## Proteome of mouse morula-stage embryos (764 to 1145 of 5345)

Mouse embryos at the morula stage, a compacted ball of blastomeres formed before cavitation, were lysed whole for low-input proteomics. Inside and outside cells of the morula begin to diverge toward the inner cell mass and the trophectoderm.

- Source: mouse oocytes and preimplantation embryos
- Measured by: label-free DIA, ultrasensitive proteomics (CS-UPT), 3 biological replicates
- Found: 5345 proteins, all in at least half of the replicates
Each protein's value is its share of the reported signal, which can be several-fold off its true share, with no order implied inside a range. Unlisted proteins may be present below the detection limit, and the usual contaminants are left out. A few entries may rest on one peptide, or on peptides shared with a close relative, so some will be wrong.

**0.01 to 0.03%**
Gene,Protein name
Aacs,Acetoacetyl-CoA synthetase
Abce1,ATP-binding cassette sub-family E member 1
Abcf2,ATP-binding cassette sub-family F member 2
Acad10,Acyl-CoA dehydrogenase family member 10
Acad11,Acyl-CoA dehydrogenase family member 11
Acadsb,"Short/branched chain specific acyl-CoA dehydrogenase, mitochondrial"
Acly,ATP-citrate synthase
Acot7,Cytosolic acyl coenzyme A thioester hydrolase
Acox2,Peroxisomal acyl-coenzyme A oxidase 2
Adh1,Alcohol dehydrogenase 1
Adh5,Alcohol dehydrogenase class-3
Afdn,Afadin
Akap12,A-kinase anchor protein 12
Aldh16a1,Aldehyde dehydrogenase family 16 member A1
Amacr,Alpha-methylacyl-CoA racemase
Anapc5,Anaphase-promoting complex subunit 5
Anxa5,Annexin A5
Ap1m2,AP-1 complex subunit mu-2
Ap2b1,AP-2 complex subunit beta
Apoe,Apolipoprotein E
Apool,MICOS complex subunit Mic27
Aprt,Adenine phosphoribosyltransferase
Arhgap1,Rho GTPase-activating protein 1
Arih1,E3 ubiquitin-protein ligase ARIH1
Arl8b,ADP-ribosylation factor-like protein 8B
Arpc1b,Actin-related protein 2/3 complex subunit 1B
Arpc3,Actin-related protein 2/3 complex subunit 3
Arpc5l,Actin-related protein 2/3 complex subunit 5-like protein
Aspscr1,Tether containing UBX domain for GLUT4
Atg5,Autophagy protein 5
Atp2a2,Sarcoplasmic/endoplasmic reticulum calcium ATPase 2
Atp5pd,"ATP synthase peripheral stalk subunit d, mitochondrial"
Atp6ap2,Renin receptor
Atp6v1c1,V-type proton ATPase subunit C 1
Atp6v1g3,V-type proton ATPase subunit G 3
Atp6v1h,V-type proton ATPase subunit H
Atxn2l,Ataxin-2-like protein
Bag6,Large proline-rich protein BAG6
Bhmt,Betaine--homocysteine S-methyltransferase 1
Bsg,Basigin
Bub3,Mitotic checkpoint protein BUB3
Calcoco2,Calcium-binding and coiled-coil domain-containing protein 2
Camk2d,Calcium/calmodulin-dependent protein kinase type II subunit delta
Capn1,Calpain-1 catalytic subunit
Caprin1,Caprin-1
Ccdc124,Coiled-coil domain-containing protein 124
Cd2ap,CD2-associated protein
Cdc34,Ubiquitin-conjugating enzyme E2 R1
Cdc42,Cell division control protein 42 homolog
Cdc5l,Cell division cycle 5-like protein
Cept1,Choline/ethanolaminephosphotransferase 1
Cgn,Cingulin
Chka,Choline kinase alpha
Chmp2a,Charged multivesicular body protein 2a
Chmp4b,Charged multivesicular body protein 4b
Chuk,Inhibitor of nuclear factor kappa-B kinase subunit alpha
Cisd1,CDGSH iron-sulfur domain-containing protein 1
Ckap5,Cytoskeleton-associated protein 5
Clpx,"ATP-dependent clpX-like chaperone, mitochondrial"
Clta,Clathrin light chain A
Cltb,Clathrin light chain B
Clu,Clusterin
Clybl,"Citramalyl-CoA lyase, mitochondrial"
Cmpk2,"UMP-CMP kinase 2, mitochondrial"
Cnbp,CCHC-type zinc finger nucleic acid binding protein
Cnot1,CCR4-NOT transcription complex subunit 1
Coasy,Bifunctional coenzyme A synthase
Copb1,Coatomer subunit beta
Cops5,COP9 signalosome complex subunit 5
Cops6,COP9 signalosome complex subunit 6
Copz1,Coatomer subunit zeta-1
Cox6a1,"Cytochrome c oxidase subunit 6A1, mitochondrial"
Cox6b1,Cytochrome c oxidase subunit 6B1
Crk,Adapter molecule crk
Csad,Cysteine sulfinic acid decarboxylase
Csnk2a1,Casein kinase II subunit alpha
Cth,Cystathionine gamma-lyase
Ctnna1,Catenin alpha-1
Ctnnb1,Catenin beta-1
Ctsa,Lysosomal protective protein
Ctsd,Cathepsin D
Cttn,Src substrate cortactin
Cul2,Cullin-2
Cwc25,Pre-mRNA-splicing factor CWC25 homolog
Dad1,Dolichyl-diphosphooligosaccharide--protein glycosyltransferase subunit DAD1
Dars1,"Aspartate--tRNA ligase, cytoplasmic"
Dcun1d1,DCN1-like protein 1
Ddx18,ATP-dependent RNA helicase DDX18
Ddx6,Probable ATP-dependent RNA helicase DDX6
Dhfr,Dihydrofolate reductase
Dhodh,"Dihydroorotate dehydrogenase (quinone), mitochondrial"
Dis3,Exosome complex exonuclease RRP44
Dkc1,H/ACA ribonucleoprotein complex subunit DKC1
Dnaja2,DnaJ homolog subfamily A member 2
Dnajc8,DnaJ homolog subfamily C member 8
Dnm2,Dynamin-2
Drg1,Developmentally-regulated GTP-binding protein 1
Dsp,Desmoplakin
Dync1li1,Cytoplasmic dynein 1 light intermediate chain 1
Echdc3,"Enoyl-CoA hydratase domain-containing protein 3, mitochondrial"
Echs1,"Enoyl-CoA hydratase, mitochondrial"
Eci1,"Enoyl-CoA delta isomerase 1, mitochondrial"
Efl1,Elongation factor-like GTPase 1
Ehd4,EH domain-containing protein 4
Eif2b1,Translation initiation factor eIF2B subunit alpha
Eif2s3x,"Eukaryotic translation initiation factor 2 subunit 3, X-linked"
Eif3b,Eukaryotic translation initiation factor 3 subunit B
Eif3g,Eukaryotic translation initiation factor 3 subunit G
Eif3h,Eukaryotic translation initiation factor 3 subunit H
Eif5b,Eukaryotic translation initiation factor 5B
Elmod2,ELMO domain-containing protein 2
Elob,Elongin-B
Erp29,Endoplasmic reticulum resident protein 29
Esd,S-formylglutathione hydrolase
Etfa,"Electron transfer flavoprotein subunit alpha, mitochondrial"
Farsa,Phenylalanine--tRNA ligase alpha subunit
Fkbp2,Peptidyl-prolyl cis-trans isomerase FKBP2
Fkbp3,Peptidyl-prolyl cis-trans isomerase FKBP3
Fsd1,Fibronectin type III and SPRY domain-containing protein 1
Ftsj3,pre-rRNA 2'-O-ribose RNA methyltransferase FTSJ3
Fubp1,Far upstream element-binding protein 1
G3bp1,Ras GTPase-activating protein-binding protein 1
G3bp2,Ras GTPase-activating protein-binding protein 2
Gabarapl2,Gamma-aminobutyric acid receptor-associated protein-like 2
Galk1,Galactokinase
Gart,Trifunctional purine biosynthetic protein adenosine-3
Gdf9,Growth/differentiation factor 9
Gfer,FAD-linked sulfhydryl oxidase ALR
Gfm1,"Elongation factor G, mitochondrial"
Gfpt1,Glutamine--fructose-6-phosphate aminotransferase [isomerizing] 1
Gfus,GDP-L-fucose synthase
Glmn,Glomulin
Glod4,Glyoxalase domain-containing protein 4
Glrx3,Glutaredoxin-3
Glud1,"Glutamate dehydrogenase 1, mitochondrial"
Gmppb,Mannose-1-phosphate guanylyltransferase catalytic subunit beta
Gmps,GMP synthase [glutamine-hydrolyzing]
Gnpda2,Glucosamine-6-phosphate deaminase 2
Golga2,Golgin subfamily A member 2
Gpx1,Glutathione peroxidase 1
Gsr,"Glutathione reductase, mitochondrial"
Gsto1,Glutathione S-transferase omega-1
Gtpbp4,GTP-binding protein 4
Guca1a,Guanylyl cyclase-activating protein 1
H1-1,Histone H1.1
H2az1/H2az2,Histone H2A.Z
H3-5/H3-3a,Histone H3.3C
Hdac1,Histone deacetylase 1
Hgs,Hepatocyte growth factor-regulated tyrosine kinase substrate
Hibadh,"3-hydroxyisobutyrate dehydrogenase, mitochondrial"
Hnrnpul2,Heterogeneous nuclear ribonucleoprotein U-like protein 2
Hscb,Iron-sulfur cluster co-chaperone protein HscB
Hsd17b10,3-hydroxyacyl-CoA dehydrogenase type-2
Iah1,Isoamyl acetate-hydrolyzing esterase 1 homolog
Idh3g,"Isocitrate dehydrogenase [NAD] subunit gamma 1, mitochondrial"
Il10rb,Interleukin-10 receptor subunit beta
Iqgap1,Ras GTPase-activating-like protein IQGAP1
Iqgap2,Ras GTPase-activating-like protein IQGAP2
Ist1,IST1 homolog
Itpa,Inosine triphosphate pyrophosphatase
Ivd,"Isovaleryl-CoA dehydrogenase, mitochondrial"
Khdrbs1,"KH domain-containing, RNA-binding, signal transduction-associated protein 1"
Kif23,Kinesin-like protein KIF23
Kif3a,Kinesin-like protein KIF3A
Kpna3,Importin subunit alpha-4
L2hgdh,"L-2-hydroxyglutarate dehydrogenase, mitochondrial"
Lactb,"Serine beta-lactamase-like protein LACTB, mitochondrial"
Lamp1,Lysosome-associated membrane glycoprotein 1
Lars1,"Leucine--tRNA ligase, cytoplasmic"
Lbr,Delta(14)-sterol reductase LBR
Lpin2,Phosphatidate phosphatase LPIN2
Lrrc40,Leucine-rich repeat-containing protein 40
Lsm12,Protein LSM12
Lsm6,U6 snRNA-associated Sm-like protein LSm6
Mad2l1,Mitotic spindle assembly checkpoint protein MAD2A
Magoh,Protein mago nashi homolog
Map1lc3b,Microtubule-associated protein 1 light chain 3 beta
Map2k4,Dual specificity mitogen-activated protein kinase kinase 4
Mapre2,Microtubule-associated protein RP/EB family member 2
Mars1,"Methionine--tRNA ligase, cytoplasmic"
Mat2b,Methionine adenosyltransferase 2 subunit beta
Mcm2,DNA replication licensing factor MCM2
Micu1,"Calcium uptake protein 1, mitochondrial"
Mif,Macrophage migration inhibitory factor
Mprip,Myosin phosphatase Rho-interacting protein
Mpst,3-mercaptopyruvate sulfurtransferase
Msh2,DNA mismatch repair protein Msh2
Msh6,DNA mismatch repair protein Msh6
Mtap,S-methyl-5'-thioadenosine phosphorylase
Mtch1,Mitochondrial carrier homolog 1
Mtmr7,Phosphatidylinositol-3-phosphate phosphatase MTMR7
Mtx1,Metaxin-1
Mybbp1a,Myb-binding protein 1A
Myef2,Myelin expression factor 2
Myg1,MYG1 exonuclease
Myo1b,Unconventional myosin-Ib
Myo5b,Unconventional myosin-Vb
Naa35,"N-alpha-acetyltransferase 35, NatC auxiliary subunit"
Nadk2,"NAD kinase 2, mitochondrial"
Nans,N-acetylneuraminate-9-phosphate synthase
Nars1,"Asparagine--tRNA ligase, cytoplasmic"
Nckap1,Nck-associated protein 1
Ncstn,Nicastrin
Ndufv1,"NADH dehydrogenase [ubiquinone] flavoprotein 1, mitochondrial"
Ngly1,Peptide-N(4)-(N-acetyl-beta-glucosaminyl)asparagine amidase
Nif3l1,NIF3-like protein 1
Nipsnap1,Protein NipSnap homolog 1
Nlrp9a,"NACHT, LRR and PYD domains-containing protein 9A"
Nono,Non-POU domain-containing octamer-binding protein
Nop56,Nucleolar protein 56
Npepps,Puromycin-sensitive aminopeptidase
Nras,GTPase NRas
Nub1,NEDD8 ultimate buster 1
Nup214,Nuclear pore complex protein Nup214
Nup98,Nuclear pore complex protein Nup98-Nup96
Nutf2,Nuclear transport factor 2
Oog1,Oogenesin-1
Opa1,"Dynamin-like GTPase OPA1, mitochondrial"
Oxsr1,Serine/threonine-protein kinase OSR1
Pacsin2,Protein kinase C and casein kinase substrate in neurons protein 2
Pafah1b2,Platelet-activating factor acetylhydrolase IB subunit alpha2
Parl,"Presenilin-associated rhomboid-like protein, mitochondrial"
Paxbp1,PAX3- and PAX7-binding protein 1
Pcnp,PEST proteolytic signal-containing nuclear protein
Pdcd2l,Programmed cell death protein 2-like
Pdia4,Protein disulfide-isomerase A4
Pdpk1,3-phosphoinositide-dependent protein kinase 1
Pdxdc1,Pyridoxal-dependent decarboxylase domain-containing protein 1
Pdzk1,Na(+)/H(+) exchange regulatory cofactor NHE-RF3
Pex14,Peroxisomal membrane protein PEX14
Pfkl,"ATP-dependent 6-phosphofructokinase, liver type"
Pgm1,Phosphoglucomutase-1
Pgm3,Phosphoacetylglucosamine mutase
Pgrmc2,Membrane-associated progesterone receptor component 2
Pik3r4,Phosphoinositide 3-kinase regulatory subunit 4
Pisd,"Phosphatidylserine decarboxylase proenzyme, mitochondrial"
Pithd1,PITH domain-containing protein 1
Pitpna,Phosphatidylinositol transfer protein alpha isoform
Pitpnb,Phosphatidylinositol transfer protein beta isoform
Pld1,Phospholipase D1
Plin3,Perilipin-3
Pls3,Plastin-3
Pmm2,Phosphomannomutase 2
Ppid,Peptidyl-prolyl cis-trans isomerase D
Ppm1b,Protein phosphatase 1B
Ppox,Protoporphyrinogen oxidase
Ppp1ca,Serine/threonine-protein phosphatase PP1-alpha catalytic subunit
Ppp2r1b,Serine/threonine-protein phosphatase 2A 65 kDa regulatory subunit A beta isoform
Pqbp1,Polyglutamine-binding protein 1
Prdx6,Peroxiredoxin-6
Preb,Guanine nucleotide-exchange factor SEC12
Prkaa1,5'-AMP-activated protein kinase catalytic subunit alpha-1
Prkcsh,Glucosidase 2 subunit beta
Prmt5,Protein arginine N-methyltransferase 5
Prpf19,Pre-mRNA-processing factor 19
Prps1,Ribose-phosphate pyrophosphokinase 1
Prss16,Thymus-specific serine protease
Prune1,Exopolyphosphatase PRUNE1
Psma2,Proteasome subunit alpha type-2
Psmb1,Proteasome subunit beta type-1
Psmb2,Proteasome subunit beta type-2
Psmd12,26S proteasome non-ATPase regulatory subunit 12
Psmd13,26S proteasome non-ATPase regulatory subunit 13
Psmd14,26S proteasome non-ATPase regulatory subunit 14
Psmd2,26S proteasome non-ATPase regulatory subunit 2
Psmd4,26S proteasome non-ATPase regulatory subunit 4
Psmd6,26S proteasome non-ATPase regulatory subunit 6
Ptbp2,Polypyrimidine tract-binding protein 2
Ptgr1,Prostaglandin reductase 1
Ptma,Prothymosin alpha
Ptpn11,Tyrosine-protein phosphatase non-receptor type 11
Puf60,Poly(U)-binding-splicing factor PUF60
Rab18,Ras-related protein Rab-18
Rab1b,Ras-related protein Rab-1B
Rab2a,Ras-related protein Rab-2A
Rab3gap2,Rab3 GTPase-activating protein non-catalytic subunit
Rab8a,Ras-related protein Rab-8A
Rabggta,Geranylgeranyl transferase type-2 subunit alpha
Rad23b,UV excision repair protein RAD23 homolog B
Rala,Ras-related protein Ral-A
Rangap1,Ran GTPase-activating protein 1
Rbm14,RNA-binding protein 14
Relch,RAB11-binding protein RELCH
Rhoa,Transforming protein RhoA
Rhot2,Mitochondrial Rho GTPase 2
Rnf114,E3 ubiquitin-protein ligase RNF114
Rnf123,E3 ubiquitin-protein ligase RNF123
Rpap1,RNA polymerase II-associated protein 1
Rpl23,Large ribosomal subunit protein uL14
Rpl35,Large ribosomal subunit protein uL29
Rpl36,Large ribosomal subunit protein eL36
Rpl37,Large ribosomal subunit protein eL37
Rps17,Small ribosomal subunit protein eS17
Rps27,Small ribosomal subunit protein eS27
Rps27a,Ubiquitin-ribosomal protein eS31 fusion protein
Rps28,Small ribosomal subunit protein eS28
Rraga,Ras-related GTP-binding protein A
Rrm2b,Ribonucleoside-diphosphate reductase subunit M2 B
Safb,Scaffold attachment factor B1
Samhd1,Deoxynucleoside triphosphate triphosphohydrolase SAMHD1
Sart3,"Spliceosome associated factor 3, U4/U6 recycling protein"
Sbds,Ribosome maturation protein SBDS
Sec22b,Vesicle-trafficking protein SEC22b
Senp8,Sentrin-specific protease 8
Septin7,Septin-7
Sf3b3,Splicing factor 3B subunit 3
Sgta,Small glutamine-rich tetratricopeptide repeat-containing protein alpha
Shmt2,"Serine hydroxymethyltransferase, mitochondrial"
Sirt5,"NAD-dependent protein deacylase sirtuin-5, mitochondrial"
Ski,Ski oncogene
Slc25a15,Mitochondrial ornithine transporter 1
Slc25a20,Mitochondrial carnitine/acylcarnitine carrier protein
Slc45a3,Solute carrier family 45 member 3
Smg7,Nonsense-mediated mRNA decay factor SMG7
Sms,Spermine synthase
Snrnp200,U5 small nuclear ribonucleoprotein 200 kDa helicase
Snrpb/Snrpn,Small nuclear ribonucleoprotein-associated protein B
Snrpd2,Small nuclear ribonucleoprotein Sm D2
Snrpd3,Small nuclear ribonucleoprotein Sm D3
Snrpg,Small nuclear ribonucleoprotein G
Sod2,"Superoxide dismutase [Mn], mitochondrial"
Sord,Sorbitol dehydrogenase
Srpk1,SRSF protein kinase 1
Srrm2,Serine/arginine repetitive matrix protein 2
Srsf5,Serine/arginine-rich splicing factor 5
Srsf9,Serine/arginine-rich splicing factor 9
Ssb,Lupus La protein homolog
Stat3,Signal transducer and activator of transcription 3
Stub1,E3 ubiquitin-protein ligase CHIP
Sub1,Activated RNA polymerase II transcriptional coactivator p15
Supt5h,Transcription elongation factor SPT5
Surf4,Surfeit locus protein 4
Synj1,Synaptojanin-1
Sypl1,Synaptophysin-like protein 1
Taldo1,Transaldolase
Tamm41,"Phosphatidate cytidylyltransferase, mitochondrial"
Tars1,"Threonine--tRNA ligase 1, cytoplasmic"
Tbc1d17,TBC1 domain family member 17
Timd2,T-cell immunoglobulin and mucin domain-containing protein 2
Tktl2,Transketolase-like protein 2
Tm9sf2,Transmembrane 9 superfamily member 2
Tmed5,Transmembrane emp24 domain-containing protein 5
Tmem41b,Transmembrane protein 41B
Top2a,DNA topoisomerase 2-alpha
Tpr,Nucleoprotein TPR
Trap1,"Heat shock protein 75 kDa, mitochondrial"
Trappc3,Trafficking protein particle complex subunit 3
Trmt112,Multifunctional methyltransferase subunit TRM112-like protein
Tspan3,Tetraspanin-3
Ttc1,Tetratricopeptide repeat protein 1
Tuba4a,Tubulin alpha-4A chain
Tubg2,Tubulin gamma-2 chain
Txndc17,Thioredoxin domain-containing protein 17
Txndc5,Thioredoxin domain-containing protein 5
Uba6,Ubiquitin-like modifier-activating enzyme 6
Ube2o,(E3-independent) E2 ubiquitin-conjugating enzyme UBE2O
Ube2s,Ubiquitin-conjugating enzyme E2 S
Ube2z,Ubiquitin-conjugating enzyme E2 Z
Ubfd1,Ubiquitin domain-containing protein UBFD1
Ubl4a,Ubiquitin-like protein 4A
Upf1,Regulator of nonsense transcripts 1
Usp10,Ubiquitin carboxyl-terminal hydrolase 10
Usp15,Ubiquitin carboxyl-terminal hydrolase 15
Usp9x,Ubiquitin carboxyl-terminal hydrolase 9X
Utp18,U3 small nucleolar RNA-associated protein 18 homolog
Vcl,Vinculin
Vma22,Vacuolar ATPase assembly protein VMA22
Vps35,Vacuolar protein sorting-associated protein 35
Wdr13,WD repeat-containing protein 13
Wdr5,WD repeat-containing protein 5
Wdr82,WD repeat-containing protein 82
Wdtc1,WD and tetratricopeptide repeats protein 1
Wnk1,Serine/threonine-protein kinase WNK1
Wsb1,WD repeat and SOCS box-containing protein 1
Xpo7,Exportin-7
Yap1,Transcriptional coactivator YAP1
Yars1,"Tyrosine--tRNA ligase, cytoplasmic"
Yme1l1,ATP-dependent zinc metalloprotease YME1L1
Zfp57,Zinc finger protein 57
Znf622,Cytoplasmic 60S subunit biogenesis factor ZNF622
Zpr1,Zinc finger protein ZPR1
Zwilch,Protein zwilch homolog